== RAP1GAP Rap1 GTPase-activating protein 1, Homo sapiens ==

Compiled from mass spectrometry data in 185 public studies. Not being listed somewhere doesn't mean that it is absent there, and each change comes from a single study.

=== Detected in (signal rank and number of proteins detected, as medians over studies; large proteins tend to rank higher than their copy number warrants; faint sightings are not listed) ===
- premotor cortex: #660 of 3700 (1 study)
- K029A cells: #930 of 6600 (1 study)
- bronchial epithelial cells: #900 of 5500 (1 study)
- bronchial epithelial cells (Homo sapiens with Severe acute respiratory syndrome-related coronavirus): #920 of 5400 (1 study)
- prefrontal cortex: #1200 of 8500 (1 study)
- entorhinal cortex: #1000 of 4800 (1 study)
- perirhinal cortex: #1100 of 4900 (1 study)
- hippocampus: #1000 of 4200 (3 studies, 1000 to 1700)
- cerebral cortex: #1200 of 5500 (5 studies, 1100 to 2200)
- bronchial epithelial cells (Homo sapiens with Severe acute respiratory syndrome coronavirus 2): #1200 of 5400 (1 study)
- iPSC-derived cortical neurons: #1100 of 4600 (1 study)
- substantia nigra: #1000 of 3200 (4 studies, 330 to 1700)
- motor cortex: #1000 of 3000 (1 study)
- middle temporal gyrus: #1100 of 3200 (1 study)
- white matter: #1300 of 4700 (2 studies, 1100 to 1500)
- sensorimotor cortex: #1100 of 3200 (1 study)
- temporal lobe: #1200 of 3800 (1 study)
- dorsolateral prefrontal cortex: #1100 of 2800 (1 study)
- frontal cortex: #1200 of 3700 (5 studies, 720 to 2600)
- thyroid gland: #1400 of 4000 (1 study)
- temporal cortex: #1500 of 4800 (2 studies, 1200 to 1800)
- CA1 region of hippocampus: #1600 of 5300 (1 study)
- NT2-D1 cells: #1600 of 4800 (1 study)
- midbrain organoids: #1900 of 6300 (1 study)
- parietal cortex: #1600 of 3700 (1 study)
- UPMM3 cells: #1500 of 3200 (1 study)
- brain: #1800 of 4700 (5 studies, 1300 to 3100)
- pancreas: #2200 of 6200 (3 studies, 1500 to 3600)
- 22Rv1 cells: #1900 of 4700 (2 studies, 1600 to 2200)
- UPMM2 cells: #1500 of 3000 (1 study)
- Merkel cell carcinoma xenograft tumor (Homo sapiens with Mus musculus): #2900 of 11000 (1 study)
- A673 cells: #2200 of 5900 (2 studies, 1500 to 2900)
- cortical organoids: #2200 of 6100 (1 study)
- occipital cortex: #1800 of 3800 (1 study)
- kidney tubulointerstitium: #2400 of 6800 (1 study)
- VCaP cells: #2400 of 6300 (2 studies, 2300 to 2500)
- adrenal gland: #2400 of 6300 (3 studies, 2300 to 2900)
- MCF7 cells: #2700 of 8000 (6 studies, 1700 to 6000)
- A549 cells (Homo sapiens with Simian adenovirus Y25 with Severe acute respiratory syndrome coronavirus 2): #2500 of 6400 (1 study)
- dentate gyrus: #2200 of 4900 (1 study)
- olfactory bulb: #1700 of 3000 (2 studies, 1200 to 2200)
- kidney cortex: #2200 of 4600 (2 studies)
- transplanted colon organoids: #2200 of 4700 (1 study)
- HCCLM3 cells: #2500 of 5800 (1 study)
- sperm: #2700 of 6800 (2 studies, 1900 to 3500)
- high-grade glioma: #2300 of 4600 (1 study)
- OE19 cells: #1900 of 3200 (1 study)
- pancreatic islets: #2300 of 4700 (3 studies, 2000 to 2800)
- brainstem: #2200 of 4000 (1 study)
- A549-ACE2 cells (Homo sapiens with Severe acute respiratory syndrome-related coronavirus): #2600 of 5700 (1 study)
- esophagus: #2400 of 4700 (2 studies, 1900 to 2900)
- exocrine pancreas: #3000 of 6700 (1 study)
- placenta barrier model: #3100 of 7000 (1 study)
- cerebellum: #2300 of 3700 (4 studies, 1200 to 2600)
- intestinal organoid monolayers: #3100 of 6300 (1 study)
- intestinal organoid monolayers (Homo sapiens with microbial community): #3100 of 6300 (1 study)
- exocrine pancreas parenchyma: #3000 of 5900 (1 study)
- A549 cells (Homo sapiens with Influenza A virus): #3600 of 8600 (3 studies, 3600 to 3800)
- A549-ACE2 cells: #3100 of 6000 (2 studies, 2200 to 4000)
- kidney: #2800 of 4800 (2 studies, 2200 to 3400)
- differentiated neural progenitor cells: #3100 of 5900 (1 study)
- cerebral organoids: #3600 of 7800 (1 study)
- LS180 cells: #4300 of 11000 (1 study)
- A549-ACE2 cells (Homo sapiens with Severe acute respiratory syndrome coronavirus 2): #3200 of 6000 (2 studies, 2400 to 4000)
- MKL-1 cells (Homo sapiens with Merkel cell polyomavirus): #2700 of 3900 (1 study)
- HT-29 cells: #4200 of 9400 (2 studies, 4000 to 4400)
- WaGa cells (Homo sapiens with Merkel cell polyomavirus): #2900 of 4200 (1 study)
- A549 cells: #3800 of 7400 (13 studies, middle half 2800 to 4400)
- hippocampal graft (Homo sapiens with Mus musculus): #3900 of 7600 (1 study)
- A549-hACE2 cells (Homo sapiens with Severe acute respiratory syndrome coronavirus 2): #3700 of 6700 (1 study)
- A549-hACE2 cells: #3700 of 6700 (1 study)
- pancreatic neuroendocrine neoplasm: #3800 of 7000 (1 study)
- K562 cells: #3800 of 7100 (11 studies, middle half 3600 to 4400)
- iPSC-derived midbrain dopaminergic neurons: #3800 of 6800 (2 studies, 3300 to 4200)
- D283 Med cells: #4600 of 9600 (1 study)
- iPSC-derived dopaminergic neurons: #4400 of 8800 (1 study)
- iPSC-derived neurons: #4000 of 6900 (3 studies, 2400 to 4300)
- colon cancer cells: #3800 of 6100 (1 study)
- Jurkat cells: #4300 of 7500 (5 studies, 2400 to 4500)
- BT-474 cells: #3900 of 6100 (3 studies, 2900 to 6100)
- Ewing sarcoma cells: #4300 of 7300 (1 study)
- MEL202 R625G-DEG cells: #4600 of 7900 (1 study)
- KM12L4a cells: #3900 of 5600 (1 study)
- colon organoids: #4600 of 7500 (1 study)
- tumor: #4200 of 6200 (1 study)
- SH-SY5Y cells: #5200 of 9400 (3 studies, 4700 to 6600)
- VL-17A cells: #4200 of 6100 (1 study)
- Ishikawa cells: #4500 of 6800 (1 study)
- prostate cancer organoids: #4600 of 7100 (1 study)
- glioblastoma: #4500 of 6400 (3 studies, 930 to 6900)
- colon goblet cells: #4600 of 6800 (1 study)
- GAMG cells: #4700 of 7000 (2 studies, 4600 to 4800)
- T-REx-293 cells: #5400 of 8900 (1 study)
- HEK293 Flp-In cells: #5400 of 8400 (1 study)
- induced pluripotent stem cells: #5200 of 8000 (2 studies, 5100 to 5400)
- TT cells: #5300 of 8100 (1 study)
- iPSC-derived neuronal cells: #5200 of 7600 (1 study)
- lung: #5900 of 9800 (2 studies, 4900 to 6900)
- SW1463 cells: #5600 of 8600 (1 study)
- Huh7 cells: #6200 of 10000 (2 studies)
- colorectal tumor: #6400 of 10000 (1 study)
- SK-MEL-28 cells: #6800 of 11000 (1 study)
- HCT116 cells: #7000 of 11000 (1 study)
- MDA-MB-468 cells: #7400 of 11000 (1 study)

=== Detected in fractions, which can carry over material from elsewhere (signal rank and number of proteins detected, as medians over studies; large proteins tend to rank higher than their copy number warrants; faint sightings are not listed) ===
- angular gyrus, sarkosyl-insoluble fraction: #420 of 7500 (1 study)
- brain, sarkosyl-insoluble fraction: #320 of 2500 (1 study)
- frontal cortex, sarkosyl-insoluble fraction: #300 of 2100 (1 study)
- cerebral cortex, insoluble fraction: #260 of 1200 (1 study)
- iPSC-derived motor neurons, synaptosomes: #800 of 3300 (1 study)
- cerebral cortex, synaptoneurosomes: #1300 of 5400 (1 study)
- angular gyrus, Sarkosyl-soluble fraction: #1200 of 4000 (1 study)
- brain white matter, myelin: #1300 of 4600 (1 study)

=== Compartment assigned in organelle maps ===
- cytosol (UniProt gives Golgi): iNeurons

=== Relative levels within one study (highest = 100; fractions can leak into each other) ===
- bone cancer cell lines 100, prostate cancer cell lines 84, esophagus cancer cell lines 63, stomach cancer cell lines 54, down to urinary tract cancer cells 18
- SK-BR-3 cells 100, LCC2 cells 90, HCC1954 cells 56, HCC70 cells 55, down to BT-549 cells 28
- HCC1419 cells 100, BT-20 cells 34, MCF7 cells 24, HCC38 cells 23, down to CAL-51 cells 14
- MDA-MB-453 cells 100, SUM185PE cells 98, HCC1937 cells 45, MDA-MB-468 cells 36, down to MDA-MB-231 cells 26
- SK-MEL-3 cells 100, G-361 cells 25, RPMI-7951 cells 5, SK-MEL-1 cells 4, down to SH-4 cells 3
- P12-ICHIKAWA cells 100, COG-LL-317 cells 79, MOLT-17 cells 61, MOLT-13 cells 53, down to Kasumi-9 cells 7

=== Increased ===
- 22Rv1 prostate cancer cells vs benign RWPE-1 cells, both in MEM, in human 22Rv1 prostate cancer cells vs human RWPE-1 benign prostate epithelial cells: quantified only in 22Rv1 (n=3)
- RTCB knockout vs non-targeting control, both pre-treated with interferon alpha, in human A549 lung adenocarcinoma cells pre-treated with interferon alpha: 1.8-fold (n=4)
- adrenocortical tumour vs normal adrenal tissue, in adrenal gland tissue from children: 1.5-fold (n=32)
- triple-negative breast tumor vs matched adjacent non-tumor tissue, in surgically resected breast tissue from patients with triple-negative breast cancer: 2.4-fold (n=9)
- DZNep vs vehicle, SARS-CoV-2 infected, in primary normal human bronchial epithelial cells (NHBE) grown in culture: 2.6-fold (n=6)
- day 120 vs day 0 of differentiation, in human cerebral organoids derived from stem cells: 1.7-fold (n=4)
- covalent PIN1 inhibitor CL74 vs DMSO, in cultured human cells: 1.4-fold (n=2)
- polychromatophilic stage vs late basophilic stage, in FACS-sorted erythroid cells from in vitro differentiation of human CD34+ hematopoietic stem and progenitor cells: 2.4-fold (n=4)
- orthochromatic stage vs polychromatophilic stage, in FACS-sorted erythroid cells from in vitro differentiation of human CD34+ hematopoietic stem and progenitor cells: 2.5-fold (n=4)
- gefitinib-resistant HCC827/GR vs parental HCC827, in human HCC827 lung adenocarcinoma cells: 2.2-fold (n=3)
- day 11 vs day 7 of culture, in human hematopoietic stem cells cultured ex vivo: quantified only in Day 11 (n=4)
- Ngn2-induced neurons (18 days) vs hiPSCs, in human hiPSC-derived Ngn2-induced neurons vs human hiPSCs: 7.4-fold (n=2)
- day 2 vs day 0 of neuronal differentiation, in H9 human embryonic stem cells differentiating into induced neurons by NGN2 induction: 1.5-fold (n=2)
- day 7 of neuronal induction vs undifferentiated iPSCs, in human iPSC-derived cells carrying doxycycline-inducible NGN2, cultured feeder-free: 2.6-fold (n=3)
- day 14 of neuronal induction vs undifferentiated iPSCs, in human iPSC-derived cells carrying doxycycline-inducible NGN2, cultured feeder-free: 6.7-fold (n=3)
- iPSC 201B7 vs parental dermal fibroblasts, in human induced pluripotent stem cells 201B7 vs human dermal fibroblasts HDF1388 in culture: 1.9-fold (n=3)
- day 21 of neuronal differentiation vs undifferentiated iPSCs, in human KOLF2.1J iPSCs differentiated into neurons in culture: 3.6-fold (n=5)
- day 28 of neuronal differentiation vs undifferentiated iPSCs, in human KOLF2.1J iPSCs differentiated into neurons in culture: 3.9-fold (n=5)
- day 4 of differentiation vs day 0 iPSCs, in human Ff-I01 iPSCs differentiated into hepatocyte-like cells in 2D culture: 2.6-fold (n=2)
- co-culture with neural progenitor cells vs spheroids alone, in human MCF-7 breast cancer cells FACS-sorted from 3D spheroids: 1.7-fold (n=4)
- day 59 duct-like organoids vs day 13 pancreatic progenitors, in pancreatic cells differentiated in vitro from human embryonic stem cell line HUES8: 1.9-fold (n=3)
- PC3 prostate cancer cells vs benign RWPE-1 cells, both in MEM, in human PC3 prostate cancer cells vs human RWPE-1 benign prostate epithelial cells: quantified only in PC3 (n=3)
- signet ring carcinoma cells vs non-cancerous epithelial cells, in laser-microdissected cells from formalin-fixed prostate tissue of a patient with signet ring cell carcinoma: 3.7-fold (n=3)
- day 8 vs day 0 of neuronal induction, 2D culture, in human ReNcell neural stem cells differentiated into neurons: 1.4-fold (n=2)
- day 18 vs day 0 of neuronal induction, 2D culture, in human ReNcell neural stem cells differentiated into neurons: 1.8-fold (n=2)
- day 8 vs day 0 of neuronal induction, 3D culture, in human ReNcell neural stem cells differentiated into neurons: 1.5-fold (n=2)
- hypoxia vs normoxia, both at pH 7.4, in human SW1222 colorectal cancer cells: 1.7-fold (n=3)
- hypoxia vs normoxia, both at pH 6.4, in human SW1222 colorectal cancer cells: 1.7-fold (n=3)
- 1 nM R1881 for 28 h vs DMSO, in human VCaP prostate cancer cells after 2 days in hormone-deprived medium: 2.3-fold (n=3)

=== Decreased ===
- cisplatin vs dimethylformamide vehicle, in human A549 lung carcinoma cells: 1.7-fold (n=5)
- covalent PIN1 inhibitor CL41 vs DMSO, in cultured human cells: 1.4-fold (n=2)
- embryoid body differentiation vs undifferentiated stem cells, in embryoid bodies differentiated from human H9 embryonic stem cells vs human H9 embryonic stem cells: 1.3-fold (n=3)
- neoplastic parenchyma vs histologically healthy acinar parenchyma, in microdissected parenchymal regions of pancreas from pancreatic ductal adenocarcinoma patients: 2.5-fold (n=9)
- cerebral amyloid angiopathy vs non-demented controls (Braak 0-3), in frontal cortex tissue homogenates from human donors: 2.3-fold (n=5)
- TGFB1 (10 ng/mL, 48 h) vs untreated, in human HCCLM3 hepatocellular carcinoma cells: 1.8-fold (n=3)
- miR-34a vs negative control siRNA, in human HEK293T cells: 1.4-fold (n=5)
- day 60 vs day 5 of maturation, cTnC D65A mutant, in human iPSC-derived cardiomyocytes: quantified only in D65A day 5 (n=3)
- day 17 of differentiation vs day 0, in human induced pluripotent stem cells differentiated into keratinocytes in culture: 2.2-fold (n=5)
- day 10 of neuronal differentiation vs undifferentiated iPSCs, in human KOLF2.1J iPSCs differentiated into neurons in culture: 4.3-fold (n=5)
- day 9 of differentiation vs day 0 iPSCs, in human Ff-I01 iPSCs differentiated into hepatocyte-like cells in 2D culture: 1.8-fold (n=3)
- day 11 of differentiation vs day 0 iPSCs, in human Ff-I01 iPSCs differentiated into hepatocyte-like cells in 2D culture: 1.7-fold (n=3)
- chronic BRAF-inhibitor resistant vs parental, both DMSO-treated, in human K029A melanoma cells: 8.1-fold (n=3)
- squamous cell carcinoma vs adenocarcinoma, in early-stage non-small cell lung cancer tumours: 1.5-fold (n=32)
- IFN-γ (24 h) vs no IFN-γ, both with negative control siRNA, in human NCI-H1944 lung adenocarcinoma cells: 1.3-fold (n=3)
- IFN-γ (48 h) vs no IFN-γ, both with negative control siRNA, in human NCI-H1944 lung adenocarcinoma cells: 1.5-fold (n=3)
- IFN-γ (48 h) vs no IFN-γ, both with PTP4A1 siRNA, in human NCI-H1944 lung adenocarcinoma cells: 1.4-fold (n=3)
- RMC-7977 (168 h) vs DMSO, in human PANC-1 pancreatic cancer cells: 1.7-fold (n=3)

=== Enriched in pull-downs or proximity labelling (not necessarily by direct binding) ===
- FLAG-MAPK1 pull-down vs empty vector pull-down, in anti-FLAG pull-downs from human HCT116 colon cancer cells: 3.1-fold (n=6)
- PSMC2-BirA* pull-down vs BirA* alone, in streptavidin pull-downs from human HEK293T (Flp-In T-REx 293) cells with tetracycline-induced expression of the biotin ligase BirA*, grown with biotin: 4.2-fold (n=4)
- APEX2-ULK1 wild type vs APEX2 alone, both tethered to mitochondria, in APEX2 proximity-labelling streptavidin pull-downs from human U2OS Flp-In T-REx cells expressing mitochondria-anchored FRB-FIS1: quantified only in ULK1 wild-type (n=3)

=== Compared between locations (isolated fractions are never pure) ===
- density fraction 4 (endo-lysosomal-enriched EVs) vs fraction 1 (plasma membrane-enriched EVs), in extracellular vesicles isolated by density gradient from postmortem brain tissue of individuals with Alzheimer's disease: 3-fold higher (n=8)
- density fraction 8 vs fraction 1, in extracellular vesicles isolated by density gradient from postmortem brain tissue of individuals with Alzheimer's disease: 2.5-fold higher (n=5)
- isolated cerebral vessels vs bulk cortical tissue, in cortical brain tissue of healthy adult humans: 5.1-fold lower (n=4)

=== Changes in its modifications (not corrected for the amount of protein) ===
- S441 phosphorylation (P47736): 10% serum (10 min) vs untreated, in human HaCaT cells: 1.7-fold higher (n=4)
- S441 phosphorylation (P47736): lapatinib (24 h) vs DMSO, in human OE19 oesophageal adenocarcinoma cells: 2.2-fold lower (n=3)
- S484 phosphorylation (P47736): orthochromatic stage vs polychromatophilic stage, in FACS-sorted erythroid cells from in vitro differentiation of human CD34+ hematopoietic stem and progenitor cells: 3.8-fold higher (n=4)
- S484 phosphorylation (P47736): Salmonella infection (30 min) vs uninfected, in human HCT116 cells: 1.5-fold lower (n=3)
- S484 phosphorylation (P47736): 4 days vs 0 min of differentiation, in human pluripotent stem cells differentiating into cerebral organoids: 1.7-fold lower (n=4)
- S499 phosphorylation (P47736): orthochromatic stage vs polychromatophilic stage, in FACS-sorted erythroid cells from in vitro differentiation of human CD34+ hematopoietic stem and progenitor cells: 3.7-fold higher (n=4)
- S499 phosphorylation (P47736): MRTX1257 (72 h) vs DMSO, in human NCI-H358 lung cancer cells: 1.5-fold higher (n=4)
- S515 phosphorylation (P47736): orthochromatic stage vs polychromatophilic stage, in FACS-sorted erythroid cells from in vitro differentiation of human CD34+ hematopoietic stem and progenitor cells: 3.3-fold higher (n=4)
- S515 phosphorylation (P47736): 8 days vs 0 min of differentiation, in human pluripotent stem cells differentiating into cerebral organoids: 1.3-fold lower (n=4)
- T522 phosphorylation (P47736): orthochromatic stage vs polychromatophilic stage, in FACS-sorted erythroid cells from in vitro differentiation of human CD34+ hematopoietic stem and progenitor cells: 5-fold higher (n=4)